**ARMH3 Armadillo like helical domain containing 3, Sus scrofa**

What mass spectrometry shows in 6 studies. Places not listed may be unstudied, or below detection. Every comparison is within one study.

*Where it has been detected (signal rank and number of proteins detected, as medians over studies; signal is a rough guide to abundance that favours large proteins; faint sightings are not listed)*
  pituitary gland [no. 2300 of 6400 (1 study)]
  pancreatic ductal organoids [no. 4100 of 8300 (1 study)]
  liver [no. 3700 of 5600 (1 study)]
  pancreas [no. 4000 of 6000 (1 study)]
  anterior pituitary cells [no. 4200 of 6400 (1 study)]

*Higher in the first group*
  longissimus dorsi muscle of large-body Lijiang pigs | 6 months vs 0 months old, large-body Lijiang pigs | 1.9× (n=3)
  longissimus dorsi muscle of small-body Lijiang pigs | 6 months vs 0 months old, small-body Lijiang pigs | 2.3× (n=3)